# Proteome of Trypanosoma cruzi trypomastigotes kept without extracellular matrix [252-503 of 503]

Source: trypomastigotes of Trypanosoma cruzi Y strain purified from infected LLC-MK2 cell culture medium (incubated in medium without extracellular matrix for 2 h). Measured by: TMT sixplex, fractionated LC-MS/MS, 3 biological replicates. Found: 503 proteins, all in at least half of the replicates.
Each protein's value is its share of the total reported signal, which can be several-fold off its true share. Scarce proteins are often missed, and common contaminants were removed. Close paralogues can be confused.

| id | protein name | abundance (%) |
| --- | --- | --- |
| of | Suppressor of G2 allele of SKP1 | 0.074 |
| TcCLB.447255.4 | ubiquitin | 0.073 |
| b5 | NADH-cytochrome b5 reductase | 0.073 |
| TcCLB.508951.50 | calmodulin | 0.072 |
| polyphosphate | inorganic polyphosphate/ATP-NAD kinase | 0.072 |
| acid | fatty acid transporter protein-like | 0.071 |
| alcohol | NADP-dependent alcohol hydrogenase | 0.07 |
| cis-trans | cyclophilin | 0.07 |
| deaminase-like | cytidine deaminase-like protein | 0.07 |
| likeprotein | 2-aminoethylphosphonate:pyruvateaminotransferase- likeprotein | 0.07 |
| TcCLB.511439.20 | lipase | 0.07 |
| 14-alpha-demethylase | lanosterol 14-alpha-demethylase | 0.069 |
| TcCLB.506513.130 | kinesin (pseudogene) | 0.069 |
| cap | mRNA cap guanine-N7 methyltransferase | 0.069 |
| precursor | adrenodoxin precursor | 0.069 |
| dependent | trypanothione/tryparedoxin dependent peroxidase 2 | 0.069 |
| repeat-containing | leucine-rich repeat-containing protein | 0.068 |
| lipid | calcium-dependent lipid binding protein | 0.068 |
| snRNA-associated | U6 snRNA-associated Sm-like protein LSm5p | 0.067 |
| methionine | peptide methionine sulfoxide reductase | 0.066 |
| 1-phosphate | sphingosine 1-phosphate lyase | 0.066 |
| TcCLB.507963.20 | arginase | 0.066 |
| trafficking | endosomal trafficking protein RME-8 | 0.066 |
| inhibitor-like | ribonuclease inhibitor-like protein | 0.065 |
| TcCLB.503957.10 | trans-sialidase | 0.065 |
| E3 | ERAD-associated E3 ubiquitin-protein ligase HRD1 | 0.065 |
| monooxygenase | squalene monooxygenase | 0.065 |
| complex | delta-adaptin | 0.064 |
| oxidoreductase | quinone oxidoreductase | 0.064 |
| SSU | Mitochondrial SSU ribosomal protein | 0.064 |
| TcCLB.511529.90 | enolase | 0.063 |
| TcCLB.433673.10 | trans-sialidase | 0.063 |
| triphosphate | cytidine triphosphate synthase | 0.062 |
| SNARE | Golgi SNARE protein-like | 0.062 |
| TcCLB.511867.190 | gamma-tubulin | 0.062 |
| nucleotide | guanine nucleotide exchange factor subunit GCD7 | 0.061 |
| TcCLB.510323.120 | kinesin | 0.06 |
| hydroxymethyltransferase | serine hydroxymethyltransferase | 0.06 |
| TcCLB.505807.10 | cyclophilin | 0.059 |
| TcCLB.511585.20 |  | 0.058 |
| translocase | ADP/ATP translocase | 0.058 |
| TcCLB.504117.20 | sedoheptulose-1 | 0.058 |
| endonuclease | apurinic/apyrimidinic endonuclease | 0.058 |
| inducible | DNA-damage inducible protein DDI1-like protein | 0.057 |
| TcCLB.509137.30 | imidazolonepropionase | 0.057 |
| 8-like | dipeptidyl-peptidase 8-like serine peptidase | 0.056 |
| and | engulfment and cell motility domain 2 | 0.056 |
| ME | peptidase | 0.056 |
| serine | rac serine threonine protein kinase | 0.056 |
| 1-epimerase-like | aldose 1-epimerase-like protein | 0.056 |
| TcCLB.506605.59 | adenosine 5'-monophosphoramidase | 0.055 |
| TcCLB.510911.10 | profilin | 0.054 |
| TcCLB.510325.69 | aminopeptidase | 0.052 |
| cation | divalent cation transporter | 0.052 |
| DNAJ | chaperone DNAJ protein | 0.051 |
| TcCLB.507929.10 | kinesin | 0.051 |
| TcCLB.508325.290 | trans-sialidase (pseudogene) | 0.051 |
| associated | CCR4 associated factor | 0.051 |
| nucleotidyltransferase | tRNA nucleotidyltransferase | 0.051 |
| TcCLB.511577.83 | thioredoxin | 0.05 |
| DNA-associated | kinetoplast DNA-associated protein | 0.05 |
| TcCLB.504035.149 | kinesin | 0.05 |
| activating | ubiquitin activating E1 enzyme | 0.05 |
| nashi-like | mago nashi-like protein | 0.049 |
| element | translation-associated element 2 | 0.049 |
| golgi | oligomeric golgi complex component 8 | 0.049 |
| carboxyl-terminal | ubiquitin carboxyl-terminal hydrolase | 0.049 |
| TcCLB.510049.10 | trans-sialidase | 0.049 |
| aminopeptidase | methionine aminopeptidase | 0.048 |
| alpha-1 | dolichyl-P-Man:GDP-Man5GlcNAc2-PP-dolichyl alpha-1 | 0.048 |
| pyruvate | mitochondrial pyruvate carrier protein 2 | 0.048 |
| TcCLB.510101.130 | inositol-1 | 0.047 |
| TcCLB.504075.3 | calmodulin | 0.047 |
| TcCLB.506287.140 | prefoldin | 0.046 |
| serine-threonine | rac serine-threonine kinase | 0.046 |
| acyltransferase | glycerol-3-phosphate acyltransferase | 0.046 |
| protofilament | flagellar protofilament ribbon protein | 0.046 |
| kinase-like | diacylglycerol kinase-like protein | 0.046 |
| TcCLB.506779.110 | phopshatase | 0.046 |
| TcCLB.511311.7 | trans-sialidase | 0.045 |
| TcCLB.505943.20 | oxidoreductase | 0.045 |
| nucleotide-binding | guanine nucleotide-binding protein beta subunit-like protein | 0.044 |
| body | basal body component | 0.043 |
| TcCLB.510101.280 | kinesin | 0.042 |
| TcCLB.506717.130 | trans-sialidase (pseudogene) | 0.042 |
| spoke | radial spoke protein 3 | 0.042 |
| TcCLB.504035.70 | cyclophilin | 0.042 |
| division | cell division protein kinase 2 | 0.042 |
| deacetylase | histone deacetylase 1 | 0.042 |
| thioesterase | acyl-CoA thioesterase | 0.041 |
| differentiation | cell differentiation protein | 0.041 |
| tRNA |  | 0.04 |
| TcCLB.506239.30 | lectin | 0.04 |
| TcCLB.509631.120 | trans-sialidase (pseudogene) | 0.039 |
| N-methyltransferase | arginine N-methyltransferase | 0.039 |
| TcCLB.504867.40 | acetyltransferase | 0.039 |
| tyrosine | tubulin tyrosine ligase | 0.038 |
| nucleoside | inosine-guanine nucleoside hydrolase | 0.038 |
| member | ras-family member | 0.038 |
| XRNA | 5'-3' exonuclease XRNA | 0.038 |
| TcCLB.504137.60 | beta-adaptin 4 | 0.037 |
| repair | DNA repair protein RAD50 | 0.037 |
| F2alpha | prostaglandin F2alpha synthase | 0.037 |
| TcCLB.506251.70 | trans-sialidase (pseudogene) | 0.036 |
| III | trans-sialidase | 0.036 |
| TcCLB.508181.20 | 6-phosphofructo-2-kinase/fructose-2 | 0.036 |
| H1 | histone H1 | 0.035 |
| TcCLB.509765.129 | trans-sialidase | 0.035 |
| delta-isomerase | isopentenyl-diphosphate delta-isomerase (fragment) (idi1) | 0.035 |
| G | (H+)-ATPase G subunit | 0.034 |
| TcCLB.508465.10 | aminotransferase | 0.034 |
| TcCLB.503841.40 | actin | 0.034 |
| vesicle | COP-coated vesicle membrane protein gp25L precursor | 0.034 |
| 5-phosphate | ribose 5-phosphate isomerase type B | 0.034 |
| TcCLB.508723.80 | disgorgin | 0.033 |
| TcCLB.506895.80 | trans-sialidase | 0.033 |
| 3-kinase | phosphatidylinositol 3-kinase | 0.033 |
| O-acetyltransferase | carnitine O-acetyltransferase | 0.033 |
| TcCLB.506885.10 | alpha-1 | 0.032 |
| maintenance | structural maintenance of chromosome (SMC) family protein | 0.032 |
| domain-containig | Enkuring domain-containig protein | 0.031 |
| adenylyltransferase | poly(A) polymerase | 0.03 |
| related | tatD related deoxyribonuclease | 0.03 |
| TcCLB.503713.30 | 6-phosphogluconolactonase | 0.03 |
| ribonuclease | poly(A)-specific ribonuclease PARN | 0.03 |
| ligase | ubiquitin-protein ligase (pseudogene) | 0.029 |
| basal | TFIIH basal transcription factor complex helicase subunit | 0.029 |
| dehalogenase | haloacid dehalogenase hydrolase | 0.029 |
| methyltransferase | DREV methyltransferase | 0.029 |
| VIII | trans-sialidase | 0.029 |
| glutaredoxin | monothiol glutaredoxin | 0.028 |
| poly | kinteoplast poly(A) polymerase complex 1 subunit | 0.028 |
| S-methyltransferase | homocysteine S-methyltransferase | 0.027 |
| O-acyltransferase | choline/carnitine O-acyltransferase | 0.027 |
| endopeptidase-like | D-alanyl-glycyl endopeptidase-like protein | 0.027 |
| mismatch | DNA mismatch repair protein MSH2 | 0.027 |
| p450 | NADPH--cytochrome p450 reductase | 0.027 |
| desulfurase | cysteine desulfurase | 0.027 |
| calcium-binding | flagellar calcium-binding protein | 0.027 |
| carbamoyl-phosphate | glutamine-dependent carbamoyl-phosphate synthetase (pseudogene) | 0.026 |
| capping | F-actin capping protein | 0.026 |
| TcCLB.511803.10 | cullin 2 | 0.026 |
| transferase-like | acyl transferase-like protein | 0.026 |
| channel | chloride channel protein | 0.026 |
| tRNA-ribosyltransferase | queuine tRNA-ribosyltransferase | 0.025 |
| G-protein | small G-protein | 0.025 |
| TcCLB.509821.20 | trans-sialidase (pseudogene) | 0.025 |
| TcCLB.506401.90 | centrin | 0.025 |
| TcCLB.511123.11 | trans-sialidase | 0.025 |
| TcCLB.506747.20 | dihydroorotase | 0.024 |
| TcCLB.510325.40 | acyltransferase | 0.024 |
| TcCLB.508207.230 | 6-phosphofructo-2-kinase/fructose-2 | 0.024 |
| p450-like | cytochrome p450-like protein | 0.023 |
| ligase-like | tubulin-tyrosine ligase-like protein | 0.023 |
| alpha-mannosyltransferase | GPI alpha-mannosyltransferase III (GPI10) | 0.023 |
| TcCLB.511753.30 | kinesin | 0.022 |
| small | U4/U6 small nuclear ribonuclear protein | 0.022 |
| zeta | coatomer zeta subunit | 0.022 |
| ATP-dependent | mitochondrial ATP-dependent zinc metallopeptidase | 0.021 |
| H2A | histone H2A | 0.02 |
| 3-epimerase | ribulose-5-phosphate 3-epimerase | 0.02 |
| TcCLB.511569.30 | trans-sialidase (pseudogene) | 0.02 |
| TcCLB.508903.110 | trans-sialidase | 0.019 |
| TcCLB.507603.260 | cysteine peptidase | 0.019 |
| TcCLB.507627.9 | kinesin | 0.019 |
| TcCLB.503641.19 | peroxin 12 | 0.019 |
| TcMUCII | mucin TcMUCII | 0.019 |
| VII | trans-sialidase | 0.019 |
| exonuclease | DIS3-like exonuclease | 0.018 |
| regulated | developmentally regulated phosphoprotein | 0.018 |
| receptor | extracellular receptor | 0.018 |
| anhydrase-like | carbonic anhydrase-like protein | 0.017 |
| 4-kinase | phosphatidylinositol 4-kinase alpha | 0.017 |
| structure | mitochondrial structure specific endonuclease I (SSE-1) | 0.017 |
| TcCLB.508317.120 | mannosyl-oligosaccharide 1 | 0.016 |
| TcCLB.511589.170 | oxidoreductase | 0.016 |
| TcCLB.507485.140 | tuzin | 0.016 |
| transporting | phospholipid transporting ATPase-like protein (pseudogene) | 0.016 |
| TcCLB.507875.180 | AGP2beta-2 | 0.015 |
| triggering | T-lymphocyte triggering factor | 0.015 |
| TcCLB.510101.230 | ATPase (pseudogene) | 0.015 |
| surface | mucin-associated surface protein (MASP) | 0.015 |
| endopeptidase | O-sialoglycoprotein endopeptidase | 0.014 |
| 26S | proteasome 26S non-ATPase subunit 9 | 0.014 |
| TcCLB.505945.30 | ribonuclease mar1 | 0.014 |
| mitochondrial | ADP/ATP mitochondrial carrier protein | 0.014 |
| propeller | beta propeller protein | 0.013 |
| homologue | rrp44p homologue | 0.013 |
| TcCLB.511145.40 | peroxin 14 | 0.013 |
| TcCLB.508121.30 | trans-sialidase (pseudogene) | 0.013 |
| TcCLB.509803.40 | 5-oxoprolinase | 0.013 |
| folding | tubulin folding cofactor D | 0.012 |
| minicircle | universal minicircle sequence binding protein (UMSBP) | 0.012 |
| reassembly | Golgi reassembly stacking protein (GRASP homologue) | 0.012 |
| TcCLB.508465.120 | syntaxin | 0.012 |
| modification | tRNA modification enzyme | 0.012 |
| farnesyltransferase | protein farnesyltransferase alpha subunit | 0.011 |
| HII | ribonuclease HII | 0.011 |
| cofactor | Tubulin cofactor C domain-containing protein 1 | 0.011 |
| TcCLB.510597.40 | nucleoporin (NUP54/57) | 0.011 |
| TcCLB.510441.41 | trans-sialidase (pseudogene) | 0.011 |
| biogenesis | peroxisome biogenesis factor 1 | 0.011 |
| TcCLB.508715.10 | oxidoreductase | 0.01 |
| phosphodiesterase | cAMP-specific phosphodiesterase | 0.0099 |
| TcCLB.508731.30 | calmodulin | 0.0097 |
| TcMUCI | mucin TcMUCI | 0.0096 |
| TcCLB.505073.30 | mu-adaptin 4 | 0.0095 |
| TcCLB.510377.500 | trans-sialidase (pseudogene) | 0.0094 |
| TcCLB.505363.19 | trans-sialidase | 0.0093 |
| snRNP-specific | U5 snRNP-specific 40 kDa protein | 0.0092 |
| t | peptidase t | 0.0092 |
| TcCLB.509497.30 | agmatinase | 0.009 |
| IV | trans-sialidase | 0.009 |
| TcCLB.507641.80 | exoribonuclease 2 | 0.0087 |
| TcCLB.506887.50 | katanin | 0.0087 |
| XRNC | 5'-3' exonuclease XRNC | 0.0087 |
| cluster | iron-sulfur cluster assembly protein | 0.0086 |
| TcCLB.401569.10 | trans-sialidase | 0.0085 |
| cycle | Cell cycle checkpoint protein RAD1-like | 0.0085 |
| TcCLB.510171.10 | trans-sialidase | 0.0082 |
| C21orf2 | Protein C21orf2 homolog | 0.0078 |
| A1 | phospholipase A1 | 0.0078 |
| proteinase | cysteine proteinase | 0.0073 |
| phosphotransferase | ethanolamine phosphotransferase | 0.0067 |
| fatty | delta-4 fatty acid desaturase | 0.0067 |
| TcCLB.510527.9 | kinesin | 0.0066 |
| sphingomyelinase | neutral sphingomyelinase activation associated factor-like protein | 0.0066 |
| formation | septum formation inhibitor | 0.0063 |
| TcCLB.511577.86 | N-acetyltransferase | 0.0061 |
| Mre11 | endo/exonuclease Mre11 | 0.0061 |
| adenylate | receptor-type adenylate cyclase | 0.0057 |
| TcCLB.441401.10 | imidazolonepropienase | 0.0053 |
| TcCLB.510509.9 | inositol 1 | 0.0052 |
| TcCLB.423205.10 | trans-sialidase | 0.0051 |
| TcCLB.505945.20 | ribonuclease mar1 | 0.0051 |
| TcCLB.509153.60 | lipin | 0.0046 |
| 5-kinase | phosphatidylinositol-4-phosphate 5-kinase related | 0.0044 |
| TcCLB.504643.10 | kinesin (pseudogene) | 0.0043 |
| editing | RNA editing complex protein MP18 | 0.0039 |
| dehalogenase-like | haloacid dehalogenase-like hydrolase | 0.0036 |
| TcCLB.435601.10 | trans-sialidase | 0.0036 |
| TcCLB.506163.80 | katanin | 0.0027 |
| GTPase | small GTPase | 0.0027 |
| TcCLB.508343.10 | trans-sialidase | 0.0026 |
| TcCLB.506221.80 | NAD+ synthase | 0.0024 |
| carbamoyltransferase | aspartate carbamoyltransferase | 0.0017 |
| TcCLB.508021.10 | trans-sialidase | 0.0012 |
| form | procyclic form surface phosphoprotein | 0.00061 |
| centromere-associated | mitotic centromere-associated kinesin (MCAK) | 0.00059 |
| TcCLB.504429.50 | trans-sialidase (pseudogene) | 0.00049 |
| TcCLB.413605.10 | kinesin | 0.00046 |
| VI | trans-sialidase | 0.00017 |